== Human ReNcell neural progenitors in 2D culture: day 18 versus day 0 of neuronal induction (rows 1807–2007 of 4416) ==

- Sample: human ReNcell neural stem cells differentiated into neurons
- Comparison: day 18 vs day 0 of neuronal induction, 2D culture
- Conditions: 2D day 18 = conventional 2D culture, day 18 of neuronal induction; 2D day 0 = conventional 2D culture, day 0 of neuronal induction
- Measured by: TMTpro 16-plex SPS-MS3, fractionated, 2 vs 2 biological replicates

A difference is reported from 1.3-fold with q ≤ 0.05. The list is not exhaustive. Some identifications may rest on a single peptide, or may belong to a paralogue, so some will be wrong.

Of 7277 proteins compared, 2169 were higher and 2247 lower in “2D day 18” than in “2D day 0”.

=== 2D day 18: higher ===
Gene name,Accession,Factor,Consistent replicates
HSPB1,P04792,2x,2/2
FN3KRP,Q9HA64,2x,2/2
ACBD5,Q5T8D3,2x,2/2
TRADD,Q15628,2x,2/2
EHHADH,Q08426,2x,2/2
ADK,P55263,2x,2/2
BCHE,P06276,2x,2/2
CCDC136,Q96JN2,2x,2/2
NRP2,O60462,2x,2/2
PHAF1,Q9BSU1,2x,2/2
POLR3GL,Q9BT43,2x,2/2
CYGB,Q8WWM9,2x,2/2
APBA2,Q99767,2x,2/2
C4orf36,Q96KX1,2x,2/2
ASIC1,P78348,2x,2/2
TGFB1I1,O43294,2x,2/2
PPP2R5A,Q15172,2x,2/2
SFXN1,Q9H9B4,2x,2/2
NME3,Q13232,2x,2/2
DTD2,Q96FN9,2x,2/2
CAV2,P51636,2x,2/2
TEP1,Q99973,2x,2/2
SNX24,Q9Y343,2x,2/2
GPM6B,Q13491,2x,2/2
TMCC1,O94876,2x,2/2
ELMO1,Q92556,2x,2/2
PCDH10,Q9P2E7,2x,2/2
LIPG,Q9Y5X9,2x,2/2
FBXW9,Q5XUX1,2x,2/2
NPEPL1,Q8NDH3,2x,2/2
CPNE2,Q96FN4,2x,2/2
VPS13D,Q5THJ4,2x,2/2
MTARC1,Q5VT66,2x,2/2
RAB27A,P51159,2x,2/2
GRIK2,Q13002,2x,2/2
ARHGEF17,Q96PE2,2x,2/2
VAPB,O95292,2x,2/2
CASP1,P29466,2x,2/2
PEX16,Q9Y5Y5,2x,2/2
B4GALNT4,Q76KP1,2x,2/2
BPGM,P07738,2x,2/2
QDPR,P09417,2x,2/2
DNAJC5,Q9H3Z4,2x,2/2
ATP6V1E1,P36543,2x,2/2
RNF146,Q9NTX7,2x,2/2
MIGA1,Q8NAN2,2x,2/2
ENO3,P13929,2x,2/2
NCSTN,Q92542,2x,2/2
S100A1,P23297,2x,2/2
RAB6C,Q9H0N0,2x,2/2
RNASEL,Q05823,2x,2/2
RALGAPB,Q86X10,2x,2/2
GNAI2,P04899,2x,2/2
SYNE1,Q8NF91,2x,2/2
DYNC1LI2,O43237,2x,2/2
GAB1,Q13480,2x,2/2
ETFB,P38117,2x,2/2
RDH11,Q8TC12,2x,2/2
MVB12B,Q9H7P6,2x,2/2
TBC1D24,Q9ULP9,2x,2/2
SEL1L,Q9UBV2,2x,2/2
ACY1,Q03154,2x,2/2
WDR17,Q8IZU2,2x,2/2
FLNC,Q14315,2x,2/2
TBC1D10A,Q9BXI6,2x,2/2
ADD2,P35612,2x,2/2
ARHGEF26,Q96DR7,2x,2/2
OSBPL1A,Q9BXW6,2x,2/2
TECPR1,Q7Z6L1,2x,2/2
DECR2,Q9NUI1,2x,2/2
SPAST,Q9UBP0,2x,2/2
FBXL20,Q96IG2,2x,2/2
SPTBN1,Q01082,2x,2/2
CHID1,Q9BWS9,2x,2/2
METTL26,Q96S19,2x,2/2
TIMP2,P16035,2x,2/2
SERAC1,Q96JX3,2x,2/2
FSTL1,Q12841,2x,2/2
ZFYVE21,Q9BQ24,2x,2/2
NTPCR,Q9BSD7,2x,2/2
NUBPL,Q8TB37,2x,2/2
LRSAM1,Q6UWE0,2x,2/2
SIRT5,Q9NXA8,2x,2/2
KSR1,Q8IVT5,2x,2/2
DPYSL3,Q14195,2x,2/2
ARPC1A,Q92747,2x,2/2
PRUNE1,Q86TP1,2x,2/2
FITM2,Q8N6M3,2x,2/2
SNX18,Q96RF0,2x,2/2
TMEM184B,Q9Y519,2x,2/2
HEATR5A,Q86XA9,2x,2/2
PHYKPL,Q8IUZ5,2x,2/2
PDGFRB,P09619,2x,2/2
CLN8,Q9UBY8,1.9x,2/2
ITPR1,Q14643,1.9x,2/2
SAP30L,Q9HAJ7,1.9x,2/2
MTHFR,P42898,1.9x,2/2
SIRT3,Q9NTG7,1.9x,2/2
CANX,P27824,1.9x,2/2
CYP2U1,Q7Z449,1.9x,2/2
EFHD2,Q96C19,1.9x,2/2

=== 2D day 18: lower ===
Gene,Protein id,Factor,Consistent replicates
RBM17,Q96I25,1.9x,2/2
DDX55,Q8NHQ9,1.9x,2/2
BOLA3,Q53S33,1.9x,2/2
NABP2,Q9BQ15,1.9x,2/2
RBM42,Q9BTD8,1.9x,2/2
ZNF280D,Q6N043,1.9x,2/2
NDUFAF2,Q8N183,1.9x,2/2
SALL1,Q9NSC2,1.9x,2/2
U2SURP,O15042,1.9x,2/2
PRKAR1A,P10644,1.9x,2/2
RPL27,P61353,1.9x,2/2
WAPL,Q7Z5K2,1.9x,2/2
NR2F6,P10588,1.9x,2/2
CACYBP,Q9HB71,1.9x,2/2
GTF2B,Q00403,1.9x,2/2
KHSRP,Q92945,1.8x,2/2
EIF3I,Q13347,1.8x,2/2
TACC3,Q9Y6A5,1.8x,2/2
BRD7,Q9NPI1,1.8x,2/2
CPSF2,Q9P2I0,1.8x,2/2
EPHB4,P54760,1.8x,2/2
PRRC2B,Q5JSZ5,1.8x,2/2
APTX,Q7Z2E3,1.8x,2/2
FNBP4,Q8N3X1,1.8x,2/2
CCT8,P50990,1.8x,2/2
RPS12,P25398,1.8x,2/2
EEF1AKMT4,P0DPD7,1.8x,2/2
CACTIN,Q8WUQ7,1.8x,2/2
RBM6,P78332,1.8x,2/2
UBTF,P17480,1.8x,2/2
NOP53,Q9NZM5,1.8x,2/2
RBM34,P42696,1.8x,2/2
LEO1,Q8WVC0,1.8x,2/2
MEA1,Q16626,1.8x,2/2
NUP107,P57740,1.8x,2/2
CHLSN,Q9BRJ6,1.8x,2/2
FKBP14,Q9NWM8,1.8x,2/2
MYH9,P35579,1.8x,2/2
FRMPD1,Q5SYB0,1.8x,2/2
UBAP2L,Q14157,1.8x,2/2
RPS29,P62273,1.8x,2/2
RRP9,O43818,1.8x,2/2
HCFC1,P51610,1.8x,2/2
FAM76B,Q5HYJ3,1.8x,2/2
PHIP,Q8WWQ0,1.8x,2/2
SDHC,Q99643,1.8x,2/2
ZFAND1,Q8TCF1,1.8x,2/2
CREB1,P16220,1.8x,2/2
SET,Q01105,1.8x,2/2
MTERF3,Q96E29,1.8x,2/2
PALM2AKAP2,Q9Y2D5,1.8x,2/2
TRMT1L,Q7Z2T5,1.8x,2/2
DDX31,Q9H8H2,1.8x,2/2
RPUSD2,Q8IZ73,1.8x,2/2
TSEN34,Q9BSV6,1.8x,2/2
NUP37,Q8NFH4,1.8x,2/2
BANP,Q8N9N5,1.8x,2/2
PRCC,Q92733,1.8x,2/2
BTAF1,O14981,1.8x,2/2
PTPRG,P23470,1.8x,2/2
EFTUD2,Q15029,1.8x,2/2
THAP12,O43422,1.8x,2/2
MGME1,Q9BQP7,1.8x,2/2
LMNA,P02545,1.8x,2/2
SFXN2,Q96NB2,1.8x,2/2
CPSF6,Q16630,1.8x,2/2
GPN3,Q9UHW5,1.8x,2/2
HNRNPDL,O14979,1.8x,2/2
PLIN2,Q99541,1.8x,2/2
NSUN5,Q96P11,1.8x,2/2
ADNP,Q9H2P0,1.8x,2/2
TPBG,Q13641,1.8x,2/2
UBR5,O95071,1.8x,2/2
ACIN1,Q9UKV3,1.8x,2/2
ARPC1B,O15143,1.8x,2/2
ZC3H15,Q8WU90,1.8x,2/2
TBRG4,Q969Z0,1.8x,2/2
ILF3,Q12906,1.8x,2/2
NCOA3,Q9Y6Q9,1.8x,2/2
CBX5,P45973,1.8x,2/2
NUFIP2,Q7Z417,1.8x,2/2
MTRR,Q9UBK8,1.8x,2/2
SCAF4,O95104,1.8x,2/2
CREBBP,Q92793,1.8x,2/2
TPR,P12270,1.8x,2/2
RBBP5,Q15291,1.8x,2/2
HNRNPA1,P09651,1.8x,2/2
LDHA,P00338,1.8x,2/2
NT5DC1,Q5TFE4,1.8x,2/2
PSMG4,Q5JS54,1.8x,2/2
PDS5A,Q29RF7,1.8x,2/2
FLNB,O75369,1.8x,2/2
MAT2A,P31153,1.8x,2/2
KCTD10,Q9H3F6,1.8x,2/2
SYMPK,Q92797,1.8x,2/2
BUB3,O43684,1.8x,2/2
MED25,Q71SY5,1.8x,2/2
BRIX1,Q8TDN6,1.8x,2/2
GRPEL1,Q9HAV7,1.8x,2/2
CCT4,P50991,1.8x,2/2